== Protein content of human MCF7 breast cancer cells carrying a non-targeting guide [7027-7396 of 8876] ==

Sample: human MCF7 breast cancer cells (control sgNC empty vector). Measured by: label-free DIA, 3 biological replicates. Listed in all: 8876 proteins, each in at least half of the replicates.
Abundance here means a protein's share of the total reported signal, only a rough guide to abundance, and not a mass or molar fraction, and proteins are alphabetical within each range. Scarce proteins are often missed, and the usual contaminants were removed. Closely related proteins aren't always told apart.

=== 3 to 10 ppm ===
A0A0A0MRY4 (Spermatogenesis-associated protein 13); ABHD13 (Protein ABHD13) [Q7L211]; ABHD18 (Protein ABHD18) [Q0P651]; ABHD6 (Monoacylglycerol lipase ABHD6) [Q9BV23]; ACTBL2 (Beta-actin-like protein 2) [Q562R1]; ACTN2 (Alpha-actinin-2) [P35609]; ADARB1 (Double-stranded RNA-specific editase 1) [P78563]; ADAT3 (Probable inactive tRNA-specific adenosine deaminase-like protein 3) [Q96EY9]; ADGRG6 (Adhesion G-protein coupled receptor G6) [Q86SQ4]; ADIPOR1 (Adiponectin receptor protein 1) [Q96A54]; AEN (Apoptosis-enhancing nuclease) [Q8WTP8]; AIRIM (AFG2-interacting ribosome maturation factor) [Q9NX04]; AKIRIN2 (Akirin-2) [Q53H80]; AKTIP (AKT-interacting protein) [Q9H8T0]; AMOTL2 (Angiomotin-like protein 2) [Q9Y2J4]; ANAPC10 (Anaphase-promoting complex subunit 10) [Q9UM13]; ANKRD34A (Ankyrin repeat domain-containing protein 34A) [Q69YU3]; ANKRD46 (Ankyrin repeat domain-containing protein 46) [Q86W74]; AP3B2 (AP-3 complex subunit beta-2) [Q13367]; AP5B1 (AP-5 complex subunit beta-1) [Q2VPB7]; APAF1 (Apoptotic protease-activating factor 1) [O14727]; APOE (Apolipoprotein E) [P02649]; ARG2 (Arginase-2, mitochondrial) [P78540]; ARHGAP44 (Rho GTPase-activating protein 44) [Q17R89]; ARHGEF28 (Rho guanine nucleotide exchange factor 28) [Q8N1W1].
ASNSD1 (Asparagine synthetase domain-containing protein 1) [Q9NWL6]; ATG14 (Beclin 1-associated autophagy-related key regulator) [Q6ZNE5]; ATP13A2 (Polyamine-transporting ATPase 13A2) [Q9NQ11]; ATP1A3 (Sodium/potassium-transporting ATPase subunit alpha-3) [P13637]; ATP23 (Mitochondrial inner membrane protease ATP23 homolog) [Q9Y6H3]; ATP7B (Copper-transporting ATPase 2) [P35670]; B3GLCT (Beta-1,3-glucosyltransferase) [Q6Y288]; B9D1 (B9 domain-containing protein 1) [Q9UPM9]; B9D2 (B9 domain-containing protein 2) [Q9BPU9]; BAG4 (BAG family molecular chaperone regulator 4) [O95429]; BCLAF3 (BCLAF1 and THRAP3 family member 3) [A2AJT9]; BRCA1 (Breast cancer type 1 susceptibility protein) [P38398]; BRSK1 (Serine/threonine-protein kinase BRSK1) [Q8TDC3]; BTBD10 (BTB/POZ domain-containing protein 10) [Q9BSF8]; BUB1 (Mitotic checkpoint serine/threonine-protein kinase BUB1) [O43683]; C2orf68 (UPF0561 protein C2orf68) [Q2NKX9]; C3orf20 (Uncharacterized protein C3orf20) [Q8ND61]; CAPN15 (Calpain-15) [O75808]; CCNB2 (G2/mitotic-specific cyclin-B2) [O95067]; CCNL2 (Cyclin-L2) [Q96S94]; CDC25C (M-phase inducer phosphatase 3) [P30307]; CDK11A (Cyclin-dependent kinase 11A) [Q9UQ88]; CDS2 (Phosphatidate cytidylyltransferase 2) [O95674]; CENPI (Centromere protein I) [Q92674]; CENPL (Centromere protein L) [Q8N0S6].
CENPN (Centromere protein N) [Q96H22]; CENPT (Centromere protein T) [Q96BT3]; CENPV (Centromere protein V) [Q7Z7K6]; CEP131 (Centrosomal protein of 131 kDa) [Q9UPN4]; CEP135 (Centrosomal protein of 135 kDa) [Q66GS9]; CEP192 (Centrosomal protein of 192 kDa) [Q8TEP8]; CEP290 (Centrosomal protein of 290 kDa) [O15078]; CFAP36 (Cilia- and flagella-associated protein 36) [Q96G28]; CHD9 (Chromodomain-helicase-DNA-binding protein 9) [Q3L8U1]; CHEK1 (Serine/threonine-protein kinase Chk1) [O14757]; CHFR (E3 ubiquitin-protein ligase CHFR) [Q96EP1]; CLOCK (Circadian locomoter output cycles protein kaput) [O15516]; CMIP (C-Maf-inducing protein) [Q8IY22]; CNNM2 (Metal transporter CNNM2) [Q9H8M5]; COMMD1 (COMM domain-containing protein 1) [Q8N668]; CRMP1 (Dihydropyrimidinase-related protein 1) [Q14194]; CTBS (Di-N-acetylchitobiase) [Q01459]; CUEDC1 (CUE domain-containing protein 1) [Q9NWM3]; CYLD (Ubiquitin carboxyl-terminal hydrolase CYLD) [Q9NQC7]; CYP2S1 (Cytochrome P450 2S1) [Q96SQ9]; DAB2IP (Disabled homolog 2-interacting protein) [Q5VWQ8]; DCAF15 (DDB1- and CUL4-associated factor 15) [Q66K64]; DCAF6 (DDB1- and CUL4-associated factor 6) [Q58WW2]; DCUN1D4 (DCN1-like protein 4) [Q92564]; DGAT1 (Diacylglycerol O-acyltransferase 1) [O75907].
DHRS13 (Dehydrogenase/reductase SDR family member 13) [Q6UX07]; DKFZp434N101 (Phosphoinositide phospholipase C) [Q9UFY1]; DMWD (Dystrophia myotonica WD repeat-containing protein) [Q09019]; DNM1 (Dynamin-1) [Q05193]; DOLPP1 (Dolichyldiphosphatase 1) [Q86YN1]; DPH5 (Diphthine methyl ester synthase) [Q9H2P9]; DPH6 (Diphthine--ammonia ligase) [Q7L8W6]; DUSP4 (Dual specificity protein phosphatase 4) [Q13115]; DVL1 (Segment polarity protein dishevelled homolog DVL-1) [O14640]; DYNLT2B (Dynein light chain Tctex-type protein 2B) [Q8WW35]; EFNB3 (Ephrin-B3) [Q15768]; EIF1B (Eukaryotic translation initiation factor 1b) [O60739]; EME1 (Structure-specific endonuclease subunit EME1) [Q96AY2]; EML1 (Echinoderm microtubule-associated protein-like 1) [O00423]; EOGT (EGF domain-specific O-linked N-acetylglucosamine transferase) [Q5NDL2]; EPC1 (Enhancer of polycomb homolog 1) [Q9H2F5]; EPC2 (Enhancer of polycomb homolog 2) [Q52LR7]; ERN1 (Serine/threonine-protein kinase/endoribonuclease IRE1) [O75460]; ESRRA (Steroid hormone receptor ERR1) [P11474]; EXOG (Nuclease EXOG, mitochondrial) [Q9Y2C4]; FADS3 (Fatty acid desaturase 3) [Q9Y5Q0]; FAIM (Fas apoptotic inhibitory molecule 1) [Q9NVQ4]; FAM110C (Protein FAM110C) [Q1W6H9]; FAM111A (Serine protease FAM111A) [Q96PZ2]; FAM111B (Serine protease FAM111B) [Q6SJ93].
FAM117A (Protein FAM117A) [Q9C073]; FAM204A (Protein FAM204A) [Q9H8W3]; FAM89A (Protein FAM89A) [Q96GI7]; FAM89B (Leucine repeat adapter protein 25) [Q8N5H3]; FANCB (Fanconi anemia group B protein) [Q8NB91]; FBXL17 (F-box/LRR-repeat protein 17) [Q9UF56]; FBXL3 (F-box/LRR-repeat protein 3) [Q9UKT7]; FBXO17 (F-box only protein 17) [Q96EF6]; FBXO31 (F-box only protein 31) [Q5XUX0]; FBXO6 (F-box only protein 6) [Q9NRD1]; FGD1 (FYVE, RhoGEF and PH domain-containing protein 1) [P98174]; FGD4 (FYVE, RhoGEF and PH domain-containing protein 4) [Q96M96]; FIG4 (Polyphosphoinositide phosphatase) [Q92562]; FIGNL1 (Fidgetin-like protein 1) [Q6PIW4]; FKBP7 (Peptidyl-prolyl cis-trans isomerase FKBP7) [Q9Y680]; FNTB (Protein farnesyltransferase subunit beta) [P49356]; FOXRED2 (FAD-dependent oxidoreductase domain-containing protein 2) [Q8IWF2]; FRMD4A (FERM domain-containing protein 4A) [Q9P2Q2]; FURIN (Furin) [P09958]; FZD7 (Frizzled-7) [O75084]; GALNT4 (Polypeptide N-acetylgalactosaminyltransferase 4) [Q8N4A0]; GAS2L3 (GAS2-like protein 3) [Q86XJ1]; GGT6 (Glutathione hydrolase 6) [Q6P531]; GINM1 (Glycoprotein integral membrane protein 1) [Q9NU53]; GKAP1 (G kinase-anchoring protein 1) [Q5VSY0].
GNPDA2 (Glucosamine-6-phosphate deaminase 2) [Q8TDQ7]; GPCPD1 (Glycerophosphocholine phosphodiesterase GPCPD1) [Q9NPB8]; GPR50 (Melatonin-related receptor) [Q13585]; GUF1 (Translation factor GUF1, mitochondrial) [Q8N442]; HASPIN (Serine/threonine-protein kinase haspin) [Q8TF76]; HBP1 (HMG box-containing protein 1) [O60381]; HDDC3 (Guanosine-3',5'-bis(diphosphate) 3'-pyrophosphohydrolase MESH1) [Q8N4P3]; HERC5 (E3 ISG15--protein ligase HERC5) [Q9UII4]; HMBOX1 (Homeobox-containing protein 1) [Q6NT76]; HOMER2 (Homer protein homolog 2) [Q9NSB8]; HPSE (Heparanase) [Q9Y251]; HSPA1L (Heat shock 70 kDa protein 1-like) [P34931]; IFIT3 (Interferon-induced protein with tetratricopeptide repeats 3) [O14879]; IFT122 (Intraflagellar transport protein 122 homolog) [Q9HBG6]; IFT43 (Intraflagellar transport protein 43 homolog) [Q96FT9]; IFT80 (Intraflagellar transport protein 80 homolog) [Q9P2H3]; IGSF1 (Immunoglobulin superfamily member 1) [Q8N6C5]; INPP5B (Type II inositol 1,4,5-trisphosphate 5-phosphatase) [P32019]; INPP5J (Phosphatidylinositol 4,5-bisphosphate 5-phosphatase A) [Q15735]; IPMK (Inositol polyphosphate multikinase) [Q8NFU5]; IPP (Actin-binding protein IPP) [Q9Y573]; IQCE (IQ domain-containing protein E) [Q6IPM2]; IRF6 (Interferon regulatory factor 6) [O14896]; ITGB1BP1 (Integrin beta-1-binding protein 1) [O14713]; ITM2B (Integral membrane protein 2B) [Q9Y287].
ITPKB (Inositol-trisphosphate 3-kinase B) [P27987]; JADE1 (Protein Jade-1) [Q6IE81]; KANSL1 (KAT8 regulatory NSL complex subunit 1) [Q7Z3B3]; KCTD1 (Potassium channel tetramerization domain containing 1) [A0A2U3U043]; KCTD15 (BTB/POZ domain-containing protein KCTD15) [Q96SI1]; KDM6A (Lysine-specific demethylase 6A) [O15550]; KIAA1549 (UPF0606 protein KIAA1549) [Q9HCM3]; KLHDC2 (Kelch domain-containing protein 2) [Q9Y2U9]; KLHL12 (Kelch-like protein 12) [Q53G59]; KLHL41 (Kelch-like protein 41) [O60662]; KMT2E (Inactive histone-lysine N-methyltransferase 2E) [Q8IZD2]; LDB1 (LIM domain-binding protein 1) [Q86U70]; LIN7B (Protein lin-7 homolog B) [Q9HAP6]; LMX1B (LIM homeobox transcription factor 1-beta) [O60663]; LRFN4 (Leucine-rich repeat and fibronectin type-III domain-containing protein 4) [Q6PJG9]; LRIF1 (Ligand-dependent nuclear receptor-interacting factor 1) [Q5T3J3]; LRRC58 (Leucine-rich repeat-containing protein 58) [Q96CX6]; LUM (Lumican) [P51884]; LYN (Tyrosine-protein kinase Lyn) [P07948]; LYRM2 (LYR motif-containing protein 2) [Q9NU23]; LZTR1 (Leucine-zipper-like transcriptional regulator 1) [Q8N653]; MACC1 (Metastasis-associated in colon cancer protein 1) [Q6ZN28]; MAD2L2 (Mitotic spindle assembly checkpoint protein MAD2B) [Q9UI95]; MAGI1 (Membrane-associated guanylate kinase, WW and PDZ domain-containing protein 1) [Q96QZ7]; MAP4K3 (Mitogen-activated protein kinase kinase kinase kinase 3) [Q8IVH8].
MAPK7 (Mitogen-activated protein kinase 7) [Q13164]; MARCHF7 (E3 ubiquitin-protein ligase MARCHF7) [Q9H992]; MAST3 (Microtubule-associated serine/threonine-protein kinase 3) [O60307]; MBD6 (Methyl-CpG-binding domain protein 6) [Q96DN6]; MBTD1 (MBT domain-containing protein 1) [Q05BQ5]; MECOM (Histone-lysine N-methyltransferase MECOM) [Q03112]; MED19 (Mediator of RNA polymerase II transcription subunit 19) [A0JLT2]; MFSD5 (Molybdate-anion transporter) [Q6N075]; MFSD8 (Major facilitator superfamily domain-containing protein 8) [Q8NHS3]; MIDN (Midnolin) [Q504T8]; MIER3 (Mesoderm induction early response protein 3) [Q7Z3K6]; MITD1 (MIT domain-containing protein 1) [Q8WV92]; MNT (Max-binding protein MNT) [Q99583]; MON1B (Vacuolar fusion protein MON1 homolog B) [Q7L1V2]; MORC4 (MORC family CW-type zinc finger protein 4) [Q8TE76]; MRPL32 (Large ribosomal subunit protein bL32m) [Q9BYC8]; MTUS1 (Microtubule-associated tumor suppressor 1) [Q9ULD2]; MUS81 (Structure-specific endonuclease subunit MUS81) [Q96NY9]; MYL10 (Myosin light chain 10) [A0A9L9PXJ4]; MZT1 (Mitotic-spindle organizing protein 1) [Q08AG7]; NAT14 (Probable N-acetyltransferase 14) [Q8WUY8]; NAV2 (Neuron navigator 2) [Q8IVL1]; NBEAL1 (Neurobeachin-like protein 1) [Q6ZS30]; NCKAP5L (Nck-associated protein 5-like) [Q9HCH0]; NEK1 (Serine/threonine-protein kinase Nek1) [Q96PY6].
NEK5 (Serine/threonine-protein kinase Nek5) [Q6P3R8]; NEK6 (Serine/threonine-protein kinase Nek6) [Q9HC98]; NEO1 (Neogenin) [Q92859]; NEU3 (Sialidase-3) [Q9UQ49]; NFYC (Nuclear transcription factor Y subunit gamma) [Q13952]; NGEF (Ephexin-1) [Q8N5V2]; NPRL2 (GATOR1 complex protein NPRL2) [Q8WTW4]; NUS1 (Dehydrodolichyl diphosphate synthase complex subunit NUS1) [Q96E22]; PANK1 (Pantothenate kinase 1) [Q8TE04]; PANK3 (Pantothenate kinase 3) [Q9H999]; PARP10 (Protein mono-ADP-ribosyltransferase PARP10) [Q53GL7]; PASK (PAS domain-containing serine/threonine-protein kinase) [Q96RG2]; PCDH19 (Protocadherin-19) [Q8TAB3]; PCDHA6 (Protocadherin alpha-6) [Q9UN73]; PCGF5 (Polycomb group RING finger protein 5) [Q86SE9]; PEX10 (Peroxisome biogenesis factor 10) [O60683]; PGGHG (Protein-glucosylgalactosylhydroxylysine glucosidase) [Q32M88]; PHLDA1 (Pleckstrin homology-like domain family A member 1) [Q8WV24]; PHLDA3 (Pleckstrin homology-like domain family A member 3) [Q9Y5J5]; PIGU (GPI-anchor transamidase component PIGU) [Q9H490]; PLA2G12A (Group XIIA secretory phospholipase A2) [Q9BZM1]; PLA2G3 (Group 3 secretory phospholipase A2) [Q9NZ20]; PLEKHG4 (Puratrophin-1) [Q58EX7]; PLPP6 (Polyisoprenoid diphosphate/phosphate phosphohydrolase PLPP6) [Q8IY26]; PLXNA3 (Plexin-A3) [P51805].
PM20D2 (Xaa-Arg dipeptidase) [Q8IYS1]; POC5 (Centrosomal protein POC5) [Q8NA72]; POLR2K (DNA-directed RNA polymerases I, II, and III subunit RPABC4) [P53803]; POMK (Protein O-mannose kinase) [Q9H5K3]; POT1 (Protection of telomeres protein 1) [Q9NUX5]; POTEF (POTE ankyrin domain family member F) [A5A3E0]; PPDPF (Pancreatic progenitor cell differentiation and proliferation factor) [Q9H3Y8]; PPP1R16A (Protein phosphatase 1 regulatory subunit 16A) [Q96I34]; PRKCZ (Protein kinase C zeta type) [Q05513]; PROSER1 (Proline and serine-rich protein 1) [Q86XN7]; PSD4 (PH and SEC7 domain-containing protein 4) [Q8NDX1]; PTPRG (Receptor-type tyrosine-protein phosphatase gamma) [P23470]; PTTG1 (Securin) [O95997]; PXMP3 (Peroxisome biogenesis factor 2) [Q6GU86]; QSER1 (Glutamine and serine-rich protein 1) [Q2KHR3]; R3HCC1L (Coiled-coil domain-containing protein R3HCC1L) [Q7Z5L2]; RAB15 (Ras-related protein Rab-15) [P59190]; RAB20 (Ras-related protein Rab-20) [Q9NX57]; RABGAP1L (Rab GTPase-activating protein 1-like) [Q5R372]; RAMAC (RNA guanine-N7 methyltransferase activating subunit) [Q9BTL3]; RANBP6 (Ran-binding protein 6) [O60518]; RASAL1 (RasGAP-activating-like protein 1) [O95294]; RBBP8 (DNA endonuclease RBBP8) [Q99708]; RCCD1 (RCC1 domain-containing protein 1) [A6NED2]; RFTN1 (Raftlin) [Q14699].
RFX7 (DNA-binding protein RFX7) [Q2KHR2]; RHBDF2 (Inactive rhomboid protein 2) [Q6PJF5]; RIC8B (Chaperone Ric-8B) [Q9NVN3]; RLIM (E3 ubiquitin-protein ligase RLIM) [Q9NVW2]; RMDN2 (Regulator of microtubule dynamics protein 2) [Q96LZ7]; RMI2 (RecQ-mediated genome instability protein 2) [Q96E14]; RNF166 (E3 ubiquitin-protein ligase RNF166) [Q96A37]; RNF216 (E3 ubiquitin-protein ligase RNF216) [Q9NWF9]; RNF6 (E3 ubiquitin-protein ligase RNF6) [Q9Y252]; RNFT1 (E3 ubiquitin-protein ligase RNFT1) [Q5M7Z0]; RUBCN (Run domain Beclin-1-interacting and cysteine-rich domain-containing protein) [Q92622]; RUFY3 (Protein RUFY3) [Q7L099]; RXYLT1 (Ribitol-5-phosphate xylosyltransferase 1) [Q9Y2B1]; RYBP (RING1 and YY1-binding protein) [Q8N488]; S100A2 (Protein S100-A2) [P29034]; S100PBP (S100P-binding protein) [Q96BU1]; SAMD12 (Sterile alpha motif domain-containing protein 12) [Q8N8I0]; SARAF (Store-operated calcium entry-associated regulatory factor) [Q96BY9]; SAV1 (Protein salvador homolog 1) [Q9H4B6]; SCAPER (S phase cyclin A-associated protein in the endoplasmic reticulum) [Q9BY12]; SEMA4G (Semaphorin-4G) [Q9NTN9]; SEPTIN10 (Septin-10) [Q9P0V9]; SERPINB11 (Serpin family B member 11) [F5GWT8]; SESTD1 (SEC14 domain and spectrin repeat-containing protein 1) [Q86VW0]; SETD1B (Histone-lysine N-methyltransferase SETD1B) [Q9UPS6].
SH3BP5L (SH3 domain-binding protein 5-like) [Q7L8J4]; SH3RF1 (E3 ubiquitin-protein ligase SH3RF1) [Q7Z6J0]; SH3TC1 (SH3 domain and tetratricopeptide repeat-containing protein 1) [Q8TE82]; SHB (SH2 domain-containing adapter protein B) [Q15464]; SHISA2 (Protein shisa-2 homolog) [Q6UWI4]; SIRT7 (NAD-dependent protein deacetylase sirtuin-7) [Q9NRC8]; SLBP (Histone RNA hairpin-binding protein) [Q14493]; SLC26A2 (Sulfate transporter) [P50443]; SLC29A3 (Equilibrative nucleoside transporter 3) [Q9BZD2]; SMIM12 (Small integral membrane protein 12) [Q96EX1]; SMYD4 (Protein-lysine N-methyltransferase SMYD4) [Q8IYR2]; SNAPC3 (snRNA-activating protein complex subunit 3) [Q92966]; SPATA13 (Spermatogenesis-associated protein 13) [Q96N96]; SPIN1 (Spindlin-1) [Q9Y657]; SPRY1 (Protein sprouty homolog 1) [O43609]; SSX2IP (Afadin- and alpha-actinin-binding protein) [Q9Y2D8]; ST3GAL4 (CMP-N-acetylneuraminate-beta-galactosamide-alpha-2,3-sialyltransferase 4) [Q11206]; ST6GALNAC4 (Alpha-N-acetyl-neuraminyl-2,3-beta-galactosyl-1,3-N-acetyl-galactosaminide alpha-2,6-sialyltransferase) [Q9H4F1]; STIM2 (Stromal interaction molecule 2) [Q9P246]; STK17A (Serine/threonine-protein kinase 17A) [Q9UEE5]; STK32C (Serine/threonine-protein kinase 32C) [Q86UX6]; SUSD3 (Sushi domain-containing protein 3) [Q96L08]; SUV39H1 (Histone-lysine N-methyltransferase SUV39H1) [O43463]; SUV39H2 (Histone-lysine N-methyltransferase SUV39H2) [Q9H5I1]; SVBP (Small vasohibin-binding protein) [Q8N300].
TAF1D (TATA box-binding protein-associated factor RNA polymerase I subunit D) [Q9H5J8]; TANGO6 (Transport and Golgi organization protein 6 homolog) [Q9C0B7]; TBC1D20 (TBC1 domain family member 20) [Q96BZ9]; TBC1D7 (TBC1 domain family member 7) [Q9P0N9]; TBP (TATA-box-binding protein) [P20226]; TCTN1 (Tectonic-1) [Q2MV58]; TESC (Calcineurin B homologous protein 3) [Q96BS2]; TGS1 (Trimethylguanosine synthase) [Q96RS0]; TIA1 (Cytotoxic granule associated RNA binding protein TIA1) [P31483]; TICRR (Treslin) [Q7Z2Z1]; TK2 (Thymidine kinase 2, mitochondrial) [O00142]; TLN2 (Talin-2) [Q9Y4G6]; TM7SF3 (Transmembrane 7 superfamily member 3) [Q9NS93]; TMCO6 (Transmembrane and coiled-coil domain-containing protein 6) [Q96DC7]; TMED8 (Protein TMED8) [Q6PL24]; TMEM183A (Transmembrane protein 183A) [Q8IXX5]; TMEM245 (Transmembrane protein 245) [Q9H330]; TMEM68 (DGAT1/2-independent enzyme synthesizing storage lipids) [Q96MH6]; TNFRSF21 (Tumor necrosis factor receptor superfamily member 21) [O75509]; TP53 (Cellular tumor antigen p53) [P04637]; TP63 (Tumor protein 63) [Q9H3D4]; TPCN1 (Two pore channel protein 1) [Q9ULQ1]; TRAF3IP2 (E3 ubiquitin ligase TRAF3IP2) [O43734]; TRAF7 (E3 ubiquitin-protein ligase TRAF7) [Q6Q0C0]; TRAM2 (Translocating chain-associated membrane protein 2) [Q15035].
TRERF1 (Transcriptional-regulating factor 1) [Q96PN7]; TRIM34 (E3 ubiquitin-protein ligase TRIM34) [Q9BYJ4]; TRIM44 (Tripartite motif-containing protein 44) [Q96DX7]; TRIM65 (E3 ubiquitin-protein ligase TRIM65) [Q6PJ69]; TRMT44 (Probable tRNA (uracil-O(2)-)-methyltransferase) [Q8IYL2]; TROAP (Tastin) [Q12815]; TRPC4AP (Short transient receptor potential channel 4-associated protein) [Q8TEL6]; TTC14 (Tetratricopeptide repeat protein 14) [Q96N46]; TTC21A (Tetratricopeptide repeat protein 21A) [Q8NDW8]; TTC21B (Tetratricopeptide repeat protein 21B) [Q7Z4L5]; TTL (Tubulin--tyrosine ligase) [Q8NG68]; TUBA8 (Tubulin alpha-8 chain) [Q9NY65]; TUBD1 (Tubulin delta chain) [Q9UJT1]; UBE2B (Ubiquitin-conjugating enzyme E2 B) [P63146]; UBR3 (E3 ubiquitin-protein ligase UBR3) [Q6ZT12]; UGGT2 (UDP-glucose:glycoprotein glucosyltransferase 2) [Q9NYU1]; UPRT (Uracil phosphoribosyltransferase homolog) [Q96BW1]; USP28 (Ubiquitin carboxyl-terminal hydrolase 28) [Q96RU2]; UVSSA (UV-stimulated scaffold protein A) [Q2YD98]; VPS13B (Intermembrane lipid transfer protein VPS13B) [Q7Z7G8]; VPS35L (VPS35 endosomal protein-sorting factor-like) [Q7Z3J2]; VSIG10 (V-set and immunoglobulin domain-containing protein 10) [Q8N0Z9]; WDR83 (WD repeat domain-containing protein 83) [Q9BRX9]; WDSUB1 (WD repeat, SAM and U-box domain-containing protein 1) [Q8N9V3]; WEE1 (Wee1-like protein kinase) [P30291].
WHR1 (Winged helix repair factor 1) [P49842]; WWC3 (Protein WWC3) [Q9ULE0]; WWTR1 (WW domain-containing transcription regulator protein 1) [Q9GZV5]; YDJC (Carbohydrate deacetylase) [A8MPS7]; YEATS4 (YEATS domain-containing protein 4) [O95619]; YY1AP1 (YY1-associated protein 1) [Q9H869]; ZFP90 (Zinc finger protein 90 homolog) [Q8TF47]; ZIC2 (Zinc finger protein ZIC 2) [O95409]; ZMIZ2 (Zinc finger MIZ domain-containing protein 2) [Q8NF64]; ZNF101 (Zinc finger protein 101) [Q8IZC7]; ZNF195 (Zinc finger protein 195) [O14628]; ZNF280D (Zinc finger protein 280D) [Q6N043]; ZNF3 (Zinc finger protein 3) [P17036]; ZNF317 (Zinc finger protein 317) [Q96PQ6]; ZNF430 (Zinc finger protein 430) [Q9H8G1]; ZNF444 (Zinc finger protein 444) [Q8N0Y2]; ZNF564 (Zinc finger protein 564) [Q8TBZ8]; ZNF684 (Zinc finger protein 684) [Q5T5D7]; ZSCAN26 (Zinc finger and SCAN domain-containing protein 26) [Q16670]; ZXDC (Zinc finger protein ZXDC) [Q2QGD7].